== Homo sapiens Heme oxygenase 2 (HMOX2) (entries 1 to 245 of 980) ==

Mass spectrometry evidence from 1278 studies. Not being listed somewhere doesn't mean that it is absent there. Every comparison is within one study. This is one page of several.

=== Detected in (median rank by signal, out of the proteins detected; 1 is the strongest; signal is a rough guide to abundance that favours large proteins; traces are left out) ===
NUGC-4 cells  no. 140 of 2300 (1 study)
PEO1 cells  no. 220 of 6300 (1 study)
N/TERT-1 keratinocytes  no. 270 of 6900 (1 study)
OV231 cells  no. 300 of 7200 (1 study)
LS1034 cells  no. 400 of 7900 (1 study)
CD4+ CAR-T cells  no. 350 of 5100 (1 study)
HGEK-16 gingival keratinocytes (Homo sapiens with Aggregatibacter actinomycetemcomitans)  no. 280 of 3300 (1 study)
SU.86.86 cells  no. 450 of 7900 (1 study)
bronchial epithelial cells (Homo sapiens with Severe acute respiratory syndrome-related coronavirus)  no. 410 of 5400 (1 study)
HGEK-16 gingival keratinocytes (Homo sapiens with Aggregatibacter aphrophilus with Aggregatibacter actinomycetemcomitans)  no. 330 of 3300 (1 study)
HGEK-16 gingival keratinocytes (Homo sapiens with Aggregatibacter aphrophilus)  no. 330 of 3300 (1 study)
bronchial epithelial cells (Homo sapiens with Severe acute respiratory syndrome coronavirus 2)  no. 430 of 5400 (1 study)
ABC-1 cells  no. 360 of 3300 (1 study)
endothelial colony forming cells  no. 620 of 8300 (1 study)
organotypic epidermis  no. 560 of 6700 (1 study)
OVCAR-8 cells  no. 540 of 6000 (3 studies, 480 to 970)
epithelial cells  no. 370 of 2900 (1 study)
K029A cells  no. 580 of 6600 (1 study)
HGEK-16 gingival keratinocytes  no. 400 of 3100 (1 study)
OE33 cells  no. 490 of 4600 (2 studies, 410 to 580)
JHOC-5 cells  no. 610 of 6900 (2 studies, 170 to 1000)
EGI-1 cells  no. 560 of 5800 (1 study)
pancreatic cancer cells  no. 590 of 6300 (3 studies, 530 to 1500)
MDA-MB-415 cells  no. 480 of 4000 (1 study)
blood outgrowth endothelial cells  no. 700 of 8300 (1 study)
urothelial tumor cells  no. 470 of 3700 (1 study)
OKF6/TERT1 cells  no. 500 of 4100 (1 study)
valve interstitial cells  no. 680 of 7600 (1 study)
Patu-T cells  no. 410 of 2800 (1 study)
bile duct  no. 540 of 4600 (1 study)
Calu-3 cells  no. 690 of 7400 (2 studies, 430 to 960)
neurons  no. 620 of 5800 (1 study)
MKN45 cells  no. 400 of 2400 (1 study)
cardiac endothelial cells  no. 770 of 8400 (1 study)
lung endothelial cells  no. 780 of 8500 (1 study)
EBC-1 cells  no. 600 of 5000 (2 studies, 160 to 1000)
dermal lymphatic endothelial cells  no. 580 of 4600 (1 study)
CuFi-5 cells  no. 520 of 3700 (1 study)
BxPC-3 cells  no. 500 of 3300 (3 studies, 490 to 1100)
astrocytes (Homo sapiens with Human immunodeficiency virus 1 with Severe acute respiratory syndrome coronavirus 2)  no. 660 of 5600 (1 study)
oocytes  no. 380 of 1900 (1 study)
kidney endothelial cells  no. 820 of 8500 (1 study)
liver endothelial cells  no. 820 of 8400 (1 study)
induced hepatocytes  no. 690 of 5900 (1 study)
double-positive cells  no. 700 of 5800 (1 study)
proximal tubular epithelial cells  no. 740 of 6400 (1 study)
SCC-25 cells  no. 530 of 3300 (1 study)
Calu-3 cells (Homo sapiens with Severe acute respiratory syndrome coronavirus 2)  no. 810 of 7400 (4 studies, 510 to 1000)
retinal pigment epithelium  no. 800 of 7100 (1 study)
bladder cancer cell lines  no. 680 of 4900 (1 study)
2-cell embryo  no. 760 of 6100 (1 study)
MCF7 and T47D cells  no. 840 of 7400 (1 study)
astrocytes (Homo sapiens with Severe acute respiratory syndrome coronavirus 2)  no. 740 of 5600 (1 study)
HMy2.C1R cells  no. 870 of 7700 (1 study)
prostate cancer cells  no. 840 of 7100 (3 studies, 710 to 1400)
germinal vesicle oocytes  no. 780 of 6000 (1 study)
A1847 cells  no. 670 of 4400 (1 study)
LS180 cells  no. 1100 of 11000 (1 study)
OV81.2 cells  no. 860 of 7200 (1 study)
entorhinal cortex  no. 710 of 4800 (1 study)
telencephalic organoids  no. 780 of 5900 (1 study)
endothelial cells  no. 530 of 2700 (2 studies, 270 to 790)
CD4+CCR6+ T cells  no. 730 of 5000 (1 study)
iPSC-derived endothelial cells  no. 860 of 6700 (1 study)
HSC-6 cells  no. 600 of 3200 (1 study)
gastric cancer cell lines  no. 920 of 7500 (1 study)
RH36 cells  no. 700 of 4300 (1 study)
gingival epithelial cells  no. 360 of 1100 (1 study)
premotor cortex  no. 660 of 3700 (1 study)
cholangiocytes  no. 940 of 7500 (1 study)
prefrontal cortex  no. 770 of 5000 (2 studies, 700 to 830)
KM12L4a cells  no. 820 of 5600 (1 study)
bronchial epithelial cells  no. 660 of 3700 (3 studies, 480 to 1200)
WPMY-1 cells  no. 600 of 3100 (1 study)
SQ20B cells  no. 630 of 3200 (1 study)
BT-549 cells  no. 920 of 7000 (3 studies, 720 to 1400)
internal thoracic artery endothelial cells  no. 610 of 3000 (1 study)
HBEC3-KT cells  no. 760 of 4600 (1 study)
cultured adipocytes  no. 870 of 6000 (1 study)
aortic endothelial cells  no. 880 of 6100 (2 studies, 860 to 910)
pericytes (Homo sapiens with Human immunodeficiency virus 1 with Severe acute respiratory syndrome coronavirus 2)  no. 920 of 6500 (1 study)
HUVEC  no. 910 of 6300 (6 studies, 340 to 1400)
brain endothelial cells  no. 1100 of 8500 (1 study)
epidermal keratinocytes  no. 620 of 2900 (3 studies, 340 to 1900)
iPSC-derived neuronal cells  no. 1000 of 7600 (1 study)
pericytes (Homo sapiens with Severe acute respiratory syndrome coronavirus 2)  no. 940 of 6500 (1 study)
H1975 cells  no. 640 of 3000 (1 study)
SF188 cells  no. 610 of 2800 (1 study)
HCT-15 cells  no. 900 of 5900 (2 studies, 880 to 920)
BeWo b30 cells  no. 740 of 4000 (1 study)
SNU-C5 cells (Homo sapiens with Escherichia coli)  no. 1100 of 9100 (1 study)
KYSE-270 cells  no. 1100 of 8300 (1 study)
RPMI-8226 cells  no. 820 of 4900 (3 studies, 620 to 1700)
cultured breast cell line  no. 990 of 6900 (1 study)
CD4+ T cells  no. 860 of 5200 (4 studies, 370 to 1100)
skin organoid epidermis  no. 1000 of 7100 (1 study)
SNU-C5 cells  no. 1100 of 8000 (1 study)
CD8+ CAR-T cells  no. 980 of 6400 (1 study)
HFE145 cells  no. 600 of 2400 (1 study)
keratinocytes  no. 790 of 4100 (6 studies, 530 to 2500)
conventional CD4+ T cells  no. 670 of 3000 (1 study)
prostate cancer organoids  no. 1000 of 7100 (1 study)
OVCAR-3 cells  no. 1100 of 7300 (3 studies, 570 to 1300)
HMC3 cells  no. 1100 of 8100 (2 studies, 550 to 1700)
AML blasts  no. 960 of 5800 (2 studies, 650 to 1300)
GSC456 glioblastoma stem cells  no. 1100 of 7000 (1 study)
colorectal cancer organoids  no. 1000 of 6200 (3 studies, 620 to 1200)
SK-MEL-28 cells  no. 1100 of 7000 (2 studies, 1000 to 1100)
MD55A3 cells  no. 1100 of 7700 (1 study)
regulatory T cells  no. 720 of 3100 (1 study)
low-grade serous ovarian carcinoma cell lines  no. 960 of 5500 (1 study)
N/TERT keratinocytes  no. 890 of 4700 (1 study)
ME-1 cells  no. 1000 of 5800 (1 study)
cancer-associated fibroblasts  no. 1100 of 6700 (2 studies, 770 to 1400)
A-498 cells  no. 970 of 5300 (2 studies, 940 to 1000)
glioblastoma primary cells  no. 750 of 3200 (1 study)
BT-20 cells  no. 1000 of 6000 (2 studies, 860 to 1200)
cultured cancer cells  no. 1200 of 8300 (1 study)
RCC4 cells  no. 1100 of 6300 (1 study)
Hs 578T cells  no. 1000 of 5800 (1 study)
MUTZ-3 cells  no. 870 of 4200 (1 study)
Flp-In T-REx 293 cells  no. 1200 of 8300 (1 study)
MO3.13 cells  no. 560 of 1700 (3 studies, 130 to 1300)
glioblastoma stem cells  no. 730 of 2900 (2 studies, 340 to 1100)
kidney tubulointerstitium  no. 1100 of 6800 (1 study)
NCI-H660 cells  no. 1300 of 9500 (1 study)
1321N1 cells  no. 1400 of 11000 (1 study)
HUVEC-CS cells  no. 1100 of 5900 (1 study)
acute myeloid leukemia cells  no. 910 of 4300 (1 study)
osteosarcoma cells  no. 1200 of 7100 (1 study)
THP-1 macrophages (Homo sapiens with Vaccinia virus)  no. 1200 of 7200 (1 study)
osteoblasts  no. 1200 of 7100 (1 study)
TEX cells  no. 1200 of 6800 (1 study)
urothelial cells (Homo sapiens with BK polyomavirus)  no. 1200 of 7500 (1 study)
TT cells  no. 1300 of 8100 (1 study)
HFFF-TERT fibroblasts (Homo sapiens with Human betaherpesvirus 5)  no. 1200 of 7000 (2 studies, 910 to 1500)
breast cell lines  no. 690 of 2300 (1 study)
iPSC-derived dopaminergic neurons  no. 1300 of 8800 (1 study)
OCI-Ly1 cells  no. 1300 of 7900 (1 study)
substantia nigra  no. 1000 of 4800 (3 studies, 810 to 1900)
SW1990 cells  no. 1200 of 7000 (1 study)
CD3+ T cells  no. 810 of 3100 (1 study)
fibroblasts (Homo sapiens with human cytomegalovirus)  no. 1200 of 6600 (1 study)
JSQ-3 cells  no. 830 of 3300 (1 study)
cancer cell lines  no. 1200 of 6900 (2 studies, 690 to 1700)
perirhinal cortex  no. 1000 of 4900 (1 study)
AsPC-1 cells  no. 930 of 4000 (3 studies, 880 to 1200)
urothelial cells  no. 1300 of 7500 (1 study)
granulosa cells  no. 930 of 4000 (4 studies, 440 to 1600)
A431 cells  no. 1300 of 7900 (3 studies, 1100 to 1600)
patient-derived tumoroids  no. 1200 of 6600 (1 study)
H226 cells  no. 830 of 3100 (1 study)
BPH1 cells  no. 590 of 1600 (1 study)
urothelial tumoroids  no. 920 of 3800 (1 study)
pleura  no. 1100 of 5500 (1 study)
SK-N-BE(2) cells  no. 1200 of 6600 (2 studies)
KM12 cells  no. 1100 of 5500 (2 studies, 600 to 1600)
glioma stem cells  no. 1300 of 7000 (3 studies, 1200 to 1700)
testis  no. 1100 of 5700 (1 study)
coronary artery endothelial cells  no. 940 of 3900 (4 studies, 620 to 2200)
sperm  no. 960 of 4000 (7 studies, 300 to 1600)
CA1 region of hippocampus  no. 1100 of 5300 (1 study)
GP2d cells  no. 1200 of 6200 (1 study)
pluripotent stem cells  no. 1100 of 5600 (1 study)
amniotic fluid cells  no. 790 of 2700 (1 study)
HMEC-1 cells  no. 880 of 3300 (1 study)
ChiPS4 cells  no. 950 of 3900 (1 study)
intestinal organoid monolayers (Homo sapiens with microbial community)  no. 1200 of 6300 (1 study)
naive pluripotent stem cells  no. 1000 of 4300 (1 study)
AC16 cells (Homo sapiens with Severe acute respiratory syndrome coronavirus 2)  no. 1000 of 4400 (1 study)
HCC1937 cells  no. 980 of 4100 (1 study)
HAP1 cells  no. 1300 of 7000 (12 studies, middle half 1000 to 1600)
NALM-6 cells  no. 1400 of 8100 (1 study)
synovial membrane  no. 1300 of 7000 (1 study)
Panc 10.05 cells  no. 1200 of 5500 (1 study)
umbilical vein endothelial cells  no. 1000 of 4100 (6 studies, 900 to 1900)
RC-K8 cells  no. 1400 of 7800 (1 study)
HT-29 cells  no. 1300 of 7100 (6 studies, 880 to 2100)
pericytes  no. 1300 of 6500 (1 study)
OECM-1 cells  no. 1300 of 6700 (1 study)
HCCLM3 cells  no. 1200 of 5800 (1 study)
RD cells  no. 1400 of 7700 (2 studies, 1000 to 1800)
liver spheroids  no. 1200 of 5900 (1 study)
MCF-7 cells  no. 1100 of 4600 (29 studies, middle half 970 to 1200)
451Lu cells  no. 1000 of 4000 (1 study)
trophoblast stem cells  no. 1200 of 5200 (2 studies, 710 to 1600)
293T cells (Homo sapiens with Severe acute respiratory syndrome coronavirus 2)  no. 1400 of 7600 (1 study)
kidney tubular epithelial cells  no. 1600 of 9200 (1 study)
iPSC-derived cardiomyocytes  no. 1300 of 6000 (7 studies, 740 to 2700)
HEK293T cells  no. 1200 of 5300 (45 studies, middle half 950 to 1700)
NCI-H1975 cells  no. 1200 of 5500 (2 studies, 1100 to 1300)
WM239A cells  no. 1400 of 7200 (1 study)
Jurkat cells  no. 1300 of 6200 (17 studies, middle half 1100 to 1700)
intracellular in epithelial cells (Pseudomonas aeruginosa with Homo sapiens)  no. 1100 of 4200 (1 study)
MFM223 and MDA-MB-231 cells  no. 1400 of 6900 (1 study)
limbal epithelial stem cells  no. 1100 of 4100 (1 study)
intestinal epithelial cell monolayers  no. 1200 of 5500 (1 study)
cerebral cortex  no. 1200 of 5500 (5 studies, 810 to 2400)
T2 cells  no. 1100 of 4700 (1 study)
BEAS-2B cells  no. 1200 of 5100 (2 studies, 1100 to 1200)
T-ALL cells  no. 1200 of 4800 (2 studies, 710 to 1600)
naive T cells  no. 1200 of 5400 (1 study)
Expi293F cells  no. 980 of 3400 (1 study)
lung microvascular endothelial cells  no. 1100 of 4600 (1 study)
BE(2)-C cells  no. 1200 of 5400 (2 studies, 1000 to 1500)
SCC13 cells  no. 1100 of 4400 (1 study)
bone marrow plasma cells  no. 1100 of 3900 (1 study)
Caki-1 cells  no. 810 of 2300 (2 studies, 560 to 1100)
oral squamous cell carcinoma  no. 1100 of 4600 (1 study)
placenta barrier model  no. 1400 of 7000 (1 study)
SK-N-BE(2)-C cells  no. 1200 of 4700 (1 study)
tonsil  no. 1200 of 5000 (1 study)
memory T cells  no. 1300 of 5500 (1 study)
pancreatic cancer cell lines  no. 1000 of 3500 (1 study)
temporal cortex  no. 1200 of 4800 (2 studies, 1100 to 1300)
SKOV3-IP1 cells  no. 1400 of 6300 (1 study)
RKO cells  no. 1300 of 5600 (8 studies, middle half 1100 to 1500)
left ventricle  no. 1200 of 5000 (5 studies, 930 to 1700)
AGS cells  no. 1300 of 5300 (3 studies, 1200 to 2600)
HFFF-TERT fibroblasts (Homo sapiens with human cytomegalovirus)  no. 1300 of 5800 (1 study)
KM12SM cells  no. 1400 of 6700 (1 study)
heart left ventricle  no. 1100 of 4300 (4 studies, 890 to 1700)
MCF10A cells  no. 1300 of 5600 (9 studies, middle half 1100 to 1700)
HFFF2 cells (Homo sapiens with Human betaherpesvirus 5)  no. 1400 of 6800 (1 study)
HCT116 cells  no. 1300 of 5300 (33 studies, middle half 1200 to 1500)
SK-N-BE(2) cells (Homo sapiens with Human alphaherpesvirus 3)  no. 1300 of 5600 (1 study)
KM12C cells  no. 1400 of 6800 (1 study)
SK-N-SH cells (Homo sapiens with Severe acute respiratory syndrome coronavirus 2)  no. 1200 of 4600 (1 study)
QH cells  no. 1000 of 3500 (1 study)
nasal mucosa  no. 1100 of 4000 (1 study)
hepatocyte-like cells  no. 1000 of 3300 (1 study)
A673 cells  no. 1300 of 5900 (2 studies, 1000 to 1700)
bone marrow mesenchymal stem cells  no. 1100 of 4000 (3 studies, 1100 to 1500)
Huh7 cells (Homo sapiens with Severe acute respiratory syndrome coronavirus 2)  no. 1300 of 5900 (2 studies, 730 to 2000)
PLB-985 cells  no. 1400 of 5900 (1 study)
A549 cells (Homo sapiens with Influenza A virus)  no. 1500 of 7100 (4 studies, 1300 to 2100)
H441 cells  no. 1500 of 7600 (3 studies, 400 to 1600)
OMM2.3 cells  no. 1000 of 3300 (1 study)
A549-ACE2 cells (Homo sapiens with Severe acute respiratory syndrome coronavirus 2)  no. 1300 of 5700 (3 studies, 560 to 1500)
right atrium  no. 1300 of 5200 (2 studies, 1100 to 1500)
SW620 cells  no. 1400 of 6500 (5 studies, 1200 to 2100)
HL-60 cells  no. 1300 of 5400 (5 studies, 910 to 3500)
293T cells  no. 1300 of 5400 (2 studies, 1200 to 1400)
SW1463 cells  no. 1700 of 8600 (1 study)
epidermis  no. 680 of 1400 (2 studies, 660 to 690)